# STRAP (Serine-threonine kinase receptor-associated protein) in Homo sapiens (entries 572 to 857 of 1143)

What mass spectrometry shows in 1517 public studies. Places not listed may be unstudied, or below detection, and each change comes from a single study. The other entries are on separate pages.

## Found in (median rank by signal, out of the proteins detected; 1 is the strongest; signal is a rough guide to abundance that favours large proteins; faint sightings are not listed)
IGROV1 cells; no. 1000 of 5200 (1 study)
RT-112 cells; no. 700 of 2600 (2 studies, 400 to 1000)
medulloblastoma; no. 1200 of 7700 (2 studies, 940 to 1500)
monocyte-derived mature dendritic cells (Homo sapiens with Human alphaherpesvirus 1); no. 870 of 3900 (1 study)
memory T cells; no. 1000 of 5500 (1 study)
monocyte-derived mature dendritic cells; no. 870 of 3900 (1 study)
stratum corneum; no. 840 of 3500 (1 study)
oocytes; no. 620 of 1900 (1 study)
left atrium; no. 1000 of 5300 (1 study)
naive T cells; no. 1000 of 5400 (1 study)
melanoma; no. 1200 of 7300 (3 studies, 440 to 2000)
pancreatic tumor epithelium; no. 800 of 3200 (1 study)
lung adenocarcinoma cells; no. 1200 of 7100 (2 studies, 500 to 1900)
esophagus; no. 980 of 4600 (4 studies, 860 to 2400)
iPSC-derived astrocytes; no. 1200 of 6800 (4 studies, 760 to 3000)
peripheral blood leukocytes; no. 920 of 4100 (1 study)
monocyte-derived macrophages; no. 950 of 4300 (9 studies, middle half 820 to 1200)
brainstem; no. 920 of 4000 (1 study)
cytotrophoblast progenitor cells; no. 790 of 2900 (1 study)
pancreatic tumor; no. 1000 of 5100 (4 studies, 870 to 1300)
hTERT-BJ-5ta fibroblasts; no. 700 of 2300 (1 study)
Mast97 cells; no. 1400 of 8700 (1 study)
THP-1 macrophages; no. 920 of 4000 (10 studies, middle half 750 to 970)
hepatocyte-like cells; no. 840 of 3300 (1 study)
HEK293T cells (Homo sapiens with Human immunodeficiency virus 1); no. 420 of 800 (1 study)
SK-BR-3 cells; no. 1100 of 5600 (3 studies, 980 to 1200)
1411H cells; no. 670 of 2100 (1 study)
SNU-475 cells; no. 470 of 1000 (1 study)
THP-1 macrophages (Homo sapiens with Vaccinia virus); no. 1300 of 7200 (1 study)
stem cell-derived cardiomyocyte aggregates; no. 930 of 4000 (1 study)
iPSC-derived neural stem cells (Homo sapiens with Dengue virus); no. 570 of 1500 (1 study)
CD34+ bone marrow cells; no. 950 of 4100 (1 study)
CFPAC-1 cells; no. 690 of 2200 (2 studies, 640 to 740)
colon mucosa; no. 910 of 3700 (4 studies, 670 to 990)
bone marrow plasma cells; no. 1000 of 4900 (2 studies, 880 to 1200)
thymus; no. 830 of 3100 (1 study)
low-density neutrophils; no. 850 of 3200 (1 study)
kidney tubulointerstitium; no. 1200 of 6800 (1 study)
jejunal enteroids; no. 1200 of 6700 (1 study)
appendix; no. 670 of 2000 (1 study)
RPMI-8226 cells; no. 1100 of 4900 (3 studies, 600 to 1100)
naive B cells; no. 870 of 3300 (2 studies, 670 to 1100)
colon organoids; no. 880 of 3300 (3 studies, 620 to 1100)
RH36 cells; no. 1000 of 4300 (1 study)
urinary bladder; no. 1000 of 4600 (1 study)
umbilical cord blood; no. 720 of 2200 (1 study)
lung tumor; no. 1100 of 4700 (5 studies, 900 to 1900)
HaCaT cells (Homo sapiens with Human alphaherpesvirus 1); no. 1200 of 5800 (1 study)
alveolar type 2 epithelial cells; no. 790 of 2600 (1 study)
testicular peritubular cells; no. 780 of 2600 (2 studies, 470 to 1100)
KURAMOCHI cells; no. 1100 of 5100 (1 study)
nasal epithelium ALI culture (Homo sapiens with Severe acute respiratory syndrome coronavirus 2); no. 1000 of 4300 (1 study)
tumor interstitial fluid; no. 580 of 1400 (2 studies, 350 to 810)
HCC38 cells; no. 480 of 960 (1 study)
synovial fibroblasts; no. 990 of 4100 (2 studies, 720 to 1300)
Burkitt lymphoma tumor; no. 1100 of 4900 (1 study)
differentiated SH-SY5Y cells; no. 570 of 1300 (1 study)
amniotic fluid cells; no. 810 of 2700 (1 study)
Huh1 cells; no. 1200 of 5900 (2 studies, 960 to 1400)
OE19 cells; no. 890 of 3200 (1 study)
OMM2.3 cells; no. 900 of 3300 (1 study)
left ventricle; no. 1100 of 5000 (5 studies, 980 to 1900)
AML cells; no. 1200 of 5800 (4 studies, 410 to 1300)
substantia nigra; no. 890 of 3200 (4 studies, 490 to 1100)
OVSAHO cells; no. 1100 of 5000 (1 study)
NCI-H660 cells; no. 1500 of 9500 (1 study)
QH cells; no. 940 of 3500 (1 study)
OV231 cells; no. 1300 of 7200 (1 study)
AMO-1 cells; no. 1000 of 3900 (2 studies, 850 to 1100)
pancreatic neuroendocrine neoplasm; no. 1300 of 7000 (1 study)
frontal cortex; no. 950 of 3500 (6 studies, 620 to 1900)
white matter; no. 820 of 2600 (5 studies, 560 to 1300)
C3A cells; no. 960 of 3400 (1 study)
monocytes (Homo sapiens with Zika virus); no. 870 of 2800 (1 study)
nasal epithelium ALI culture; no. 1100 of 4300 (1 study)
BT12 cells; no. 790 of 2400 (1 study)
liver metastasis; no. 1400 of 7000 (1 study)
pancreatic cancer cell lines; no. 970 of 3500 (1 study)
HCT-15 cells; no. 1300 of 5900 (2 studies, 710 to 1800)
endometrium; no. 1000 of 4000 (1 study)
colon; no. 1100 of 4400 (7 studies, 950 to 1600)
intrahepatic cholangiocarcinoma cell lines; no. 860 of 2700 (1 study)
medulloblastoma tumor; no. 1500 of 8300 (1 study)
iPSC-derived macrophages; no. 1100 of 4500 (4 studies, 850 to 1900)
brown adipocytes; no. 930 of 3100 (1 study)
thrombus; no. 590 of 1200 (1 study)
KCNR cells; no. 1600 of 8700 (1 study)
type 2 skeletal muscle fibers; no. 740 of 1900 (1 study)
olfactory bulb; no. 940 of 3000 (2 studies, 760 to 1100)
tonsil; no. 1200 of 5000 (1 study)
bone marrow stromal stem cells; no. 1000 of 3700 (1 study)
patient-derived glioblastoma cells; no. 1100 of 4100 (1 study)
primary hepatocytes; no. 1200 of 4900 (3 studies, 940 to 1700)
tear fluid; no. 940 of 3000 (5 studies, 520 to 1400)
PEO1 cells; no. 1400 of 6300 (1 study)
colon submucosa/wall; no. 950 of 3000 (1 study)
oral squamous cell carcinoma; no. 1200 of 4600 (1 study)
skin-derived mast cells; no. 1100 of 4100 (1 study)
lens; no. 550 of 980 (1 study)
skin mast cells; no. 950 of 2900 (1 study)
anterior lens capsule; no. 1300 of 5500 (1 study)
temporal cortex; no. 1200 of 4800 (2 studies, 1100 to 1300)
MKN45 cells; no. 870 of 2400 (1 study)
iPSC-derived microglia; no. 1200 of 4800 (4 studies, 770 to 1800)
exocrine pancreas; no. 1300 of 5800 (2 studies, 1200 to 1500)
epithelial cells; no. 940 of 2900 (1 study)
pancreatic tumor stroma; no. 780 of 1900 (1 study)
monocytes; no. 950 of 2900 (4 studies, 800 to 1200)
sensorimotor cortex; no. 1000 of 3200 (1 study)
adipose tissue mast cells; no. 970 of 3000 (1 study)
SGBS preadipocytes; no. 910 of 2600 (1 study)
CD8+ T cells; no. 920 of 2600 (3 studies, 600 to 1200)
cortical plate; no. 910 of 2600 (1 study)
podocytes; no. 930 of 2700 (2 studies, 640 to 1200)
middle temporal gyrus; no. 1000 of 3200 (1 study)
HFE145 cells; no. 880 of 2400 (1 study)
induced hepatocytes; no. 1400 of 5900 (1 study)
colorectal tumor; no. 1200 of 4000 (5 studies, 670 to 1200)
brain; no. 1300 of 4700 (5 studies, 1000 to 1400)
cultured adipocytes; no. 1400 of 6000 (1 study)
craniopharyngioma; no. 1100 of 3600 (1 study)
pheochromocytoma cells; no. 1100 of 3600 (1 study)
adrenal gland; no. 1500 of 6300 (3 studies, 1200 to 2600)
paraganglioma; no. 1100 of 3500 (1 study)
prefrontal cortex; no. 750 of 1600 (3 studies, 590 to 830)
type 1 skeletal muscle fibers; no. 810 of 1900 (1 study)
visceral adipose tissue; no. 880 of 2300 (3 studies, 800 to 950)
uterine fluid; no. 920 of 2400 (1 study)
bronchoalveolar lavage fluid; no. 1300 of 4600 (1 study)
interventricular septum; no. 1400 of 5400 (1 study)
retina; no. 1200 of 4100 (2 studies, 1000 to 1400)
Huh7 cells (Homo sapiens with Dengue virus); no. 810 of 1800 (1 study)
ileum; no. 1100 of 3500 (1 study)
pancreatic stroma; no. 850 of 2000 (1 study)
infrarenal aorta; no. 920 of 2300 (1 study)
embryo; no. 660 of 1200 (1 study)
peripheral blood AML blasts; no. 1400 of 5500 (1 study)
cerebellum; no. 1200 of 3700 (5 studies, 630 to 1800)
CuFi-5 cells; no. 1200 of 3700 (1 study)
heart; no. 1200 of 4200 (3 studies, 1200 to 2200)
cerebral cortex; no. 1400 of 5500 (5 studies, 620 to 1600)
pancreas; no. 1100 of 3600 (6 studies, 1000 to 2900)
skeletal muscle fibers; no. 890 of 2200 (5 studies, 690 to 1100)
3D bone model; no. 1100 of 3300 (1 study)
N/TERT-1 keratinocytes; no. 1600 of 6900 (1 study)
patient-derived tumoroids; no. 1600 of 6600 (1 study)
CD8+ T cell clones; no. 1000 of 2800 (1 study)
prostate tumor xenograft; no. 750 of 1500 (1 study)
iPSC-derived skeletal muscle cells; no. 660 of 1200 (1 study)
skeletal muscle organoids; no. 590 of 920 (1 study)
placental villi (Homo sapiens with Zika virus); no. 1100 of 3200 (1 study)
skin; no. 1100 of 3400 (10 studies, middle half 910 to 1300)
kidney cortex; no. 1300 of 4600 (2 studies, 1200 to 1500)
jejunal mucosa; no. 1600 of 6400 (1 study)
proximal tubular epithelial cells; no. 1600 of 6400 (1 study)
lung; no. 1100 of 3400 (9 studies, middle half 910 to 1300)
NCI-H292 cells; no. 890 of 2000 (1 study)
pancreatic islets; no. 1400 of 4700 (3 studies, 940 to 1400)
SEM cells; no. 1800 of 8100 (1 study)
ventricular zone; no. 1000 of 2600 (1 study)
H292 cells; no. 830 of 1700 (1 study)
glioblastoma tumor; no. 1100 of 3100 (1 study)
ascending colon; no. 960 of 2300 (1 study)
iPSC-derived neural stem cells (Homo sapiens with Zika virus); no. 790 of 1500 (1 study)
placental villi; no. 1200 of 3200 (1 study)
occipital cortex; no. 1300 of 3800 (1 study)
CD4+ CAR-T cells; no. 1500 of 5100 (1 study)
honeycomb cyst airway; no. 1200 of 3500 (1 study)
maternal-fetal contact region; no. 720 of 1200 (1 study)
ovarian carcinoma; no. 1400 of 4400 (1 study)
breast tumor; no. 1300 of 4100 (7 studies, 780 to 2300)
CaOV3 cells; no. 1500 of 5000 (1 study)
transplanted colon organoids; no. 1400 of 4700 (1 study)
muscle-tendon tissue; no. 1200 of 3000 (1 study)
skeletal muscle; no. 1000 of 2300 (14 studies, middle half 720 to 1100)
femoral artery; no. 1300 of 3600 (1 study)
endometrial organoids; no. 690 of 1100 (1 study)
sperm; no. 1200 of 3300 (8 studies, middle half 960 to 1500)
conventional CD4+ T cells; no. 1200 of 3000 (1 study)
CD3+ T cells; no. 1200 of 3100 (1 study)
cardiac microtissue; no. 1200 of 3300 (1 study)
hepatocyte spheroids; no. 1200 of 3200 (3 studies, 1200 to 1500)
epidermis; no. 940 of 1900 (3 studies, 570 to 1500)
spleen; no. 1200 of 3200 (1 study)
high-grade glioma; no. 1300 of 3500 (2 studies)
medulla oblongata; no. 1200 of 2900 (1 study)
colon goblet cells; no. 1800 of 6800 (1 study)
stem cell-derived islets; no. 1500 of 4700 (1 study)
fibroblastic foci; no. 1100 of 2700 (1 study)
jejunal enterocytes; no. 1700 of 6200 (1 study)
carotid artery; no. 1000 of 2200 (1 study)
intermediate monocytes; no. 1400 of 4100 (1 study)
regulatory T cells; no. 1200 of 3100 (1 study)
macrophages; no. 1300 of 3600 (2 studies, 1100 to 1600)
sonicate fluid; no. 970 of 1900 (2 studies, 670 to 1300)
SiHa cells; no. 850 of 1400 (1 study)
AML blasts; no. 1700 of 5800 (2 studies, 1300 to 2100)
heart left ventricle; no. 1300 of 3100 (5 studies, 940 to 1500)
circulating osteoprogenitor cells; no. 1200 of 2900 (1 study)
CD8+ CAR-T cells; no. 1800 of 6400 (1 study)
bone marrow stromal cells; no. 1200 of 2800 (2 studies, 740 to 1700)
prostate; no. 1100 of 2500 (3 studies, 880 to 1600)
liver; no. 1600 of 4700 (20 studies, middle half 1300 to 1900)
soleus muscle; no. 1600 of 4700 (2 studies, 1200 to 1900)
tumor-associated macrophages; no. 1600 of 4700 (2 studies, 1100 to 2100)
temporal lobe; no. 1400 of 3800 (1 study)
meningioma; no. 1100 of 2100 (1 study)
right atrial appendage; no. 1500 of 3900 (1 study)
iris; no. 1200 of 2800 (1 study)
subcutaneous adipose tissue; no. 1300 of 3100 (4 studies, 730 to 2300)
left ventricle myocardium; no. 1200 of 2700 (2 studies)
carotid atherosclerotic plaque; no. 1300 of 3000 (2 studies, 570 to 2000)
iPSC-derived cardioids; no. 1600 of 4600 (1 study)
neutrophils; no. 1300 of 3100 (4 studies, 620 to 1600)
parietal cortex; no. 1400 of 3700 (1 study)
gingiva; no. 900 of 1400 (1 study)
nasal mucosa; no. 1500 of 4000 (1 study)
intestinal organoid monolayers (Homo sapiens with microbial community); no. 1900 of 6300 (1 study)
ReN-derived astrocytes; no. 1200 of 2300 (1 study)
olfactory mucosa; no. 1400 of 3300 (1 study)
HBLAK cells; no. 1200 of 2400 (1 study)
placenta; no. 1100 of 2100 (2 studies, 680 to 1500)
lymph node; no. 1100 of 2000 (1 study)
skin tumor; no. 2000 of 6500 (1 study)
thyroid gland; no. 1600 of 4100 (2 studies, 1300 to 1900)
cerebellar cortex; no. 980 of 1500 (1 study)
anus; no. 1300 of 2600 (1 study)
pelvis; no. 1900 of 5400 (1 study)
HepaRG cells; no. 1200 of 2200 (3 studies, 1000 to 1400)
aortic valve; no. 1600 of 3800 (1 study)
left atrial appendage; no. 1200 of 2200 (1 study)
thoracic aorta; no. 2200 of 6800 (1 study)
hepatocytes; no. 1600 of 3500 (7 studies, 870 to 1900)
blood neutrophils; no. 1700 of 3900 (8 studies, middle half 1000 to 2100)
kidney; no. 1500 of 3200 (7 studies, 980 to 1800)
right ventricle myocardium; no. 1400 of 2600 (1 study)
colorectal adenoma; no. 1900 of 5200 (2 studies, 1700 to 2200)
bone marrow; no. 1700 of 3800 (2 studies, 1300 to 2100)
NUGC-4 cells; no. 1400 of 2300 (1 study)
esophageal epithelium; no. 1400 of 2500 (1 study)
sputum; no. 1200 of 1800 (1 study)
myospheres; no. 1400 of 2500 (1 study)
monocyte-derived dendritic cells; no. 1300 of 2100 (1 study)
amnion; no. 1300 of 2100 (1 study)
VL-17A cells; no. 2300 of 6100 (1 study)
Purkinje cells; no. 1700 of 3400 (1 study)
metastatic tumor; no. 1300 of 2100 (1 study)
B cells; no. 1900 of 4400 (2 studies, 1100 to 2800)
RMG-1 cells; no. 1500 of 2500 (1 study)
vertebra bone marrow; no. 2200 of 5400 (1 study)
chronic lymphocytic leukemia cells; no. 1900 of 3800 (3 studies, 1100 to 2400)
SCC-25 cells; no. 1700 of 3300 (1 study)
CHP-212 cells; no. 1300 of 1900 (1 study)
HSC-6 cells; no. 1700 of 3200 (1 study)
MDA-MB-435 cells; no. 1400 of 2000 (1 study)
vertebra; no. 2300 of 5700 (1 study)
melanoma tumor; no. 1700 of 2700 (1 study)
bile duct; no. 2200 of 4600 (1 study)
epidermal keratinocytes; no. 1800 of 2900 (3 studies, 560 to 2000)
pelvis bone marrow; no. 2400 of 5500 (1 study)
epithelium overlying fibroblastic foci; no. 1600 of 2500 (1 study)
skull bone marrow; no. 2200 of 4300 (1 study)
rectal cancer; no. 2100 of 4000 (1 study)
exocrine pancreas parenchyma; no. 1700 of 2500 (1 study)
myocardium; no. 1900 of 2800 (1 study)
prostate tumor orthograft (Homo sapiens with Mus musculus); no. 2000 of 3000 (1 study)
skull; no. 2600 of 5100 (1 study)
HFF cells infected with parasites (Toxoplasma gondii with Homo sapiens); no. 2400 of 4000 (1 study)
occipital artery; no. 2700 of 4200 (1 study)
kidney tubules; no. 3000 of 5000 (1 study)
intracellular in epithelial cells (Pseudomonas aeruginosa with Homo sapiens); no. 2900 of 4200 (1 study)
temporal artery; no. 2900 of 4200 (1 study)

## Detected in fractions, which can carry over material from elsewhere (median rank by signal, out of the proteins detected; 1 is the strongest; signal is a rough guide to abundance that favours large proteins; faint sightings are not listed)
iPSC-derived motor neurons, synaptosomes; no. 90 of 3300 (1 study)
PC-3 cells, extracellular vesicles; no. 94 of 3600 (1 study)
Expi293F cells, extracellular vesicles; no. 130 of 2900 (1 study)
IMR-90 cells, soluble fraction; no. 220 of 7100 (1 study)
HEK293T cells, gel filtration complex fractions; no. 100 of 1500 (1 study)
MHCC97L cells, extracellular vesicles; no. 110 of 1500 (1 study)
Huh7 cells, culture medium; no. 110 of 1400 (1 study)
naive pluripotent stem cells, chromatin; no. 230 of 5600 (1 study)
HEK293 cells, culture medium; no. 170 of 2500 (1 study)
MIA PaCa-2 cells, soluble fraction; no. 150 of 2000 (1 study)
MHCCLM3 cells, extracellular vesicles; no. 130 of 1500 (1 study)
LNCaP cells, extracellular vesicles; no. 220 of 3800 (1 study)
HEK293 cells, cytosol; no. 210 of 3500 (1 study)
OE21 cells, culture medium; no. 120 of 1200 (1 study)